## B2R6R6 Serine/threonine-protein phosphatase, Homo sapiens

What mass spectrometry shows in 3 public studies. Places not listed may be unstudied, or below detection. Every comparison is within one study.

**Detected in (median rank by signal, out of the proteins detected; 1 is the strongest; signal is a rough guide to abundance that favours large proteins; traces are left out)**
coronary artery smooth muscle cells	#820 of 4000 (1 study)
hTERT-BJ-5ta fibroblasts	#1400 of 2300 (1 study)
craniopharyngioma	#2300 of 5300 (1 study)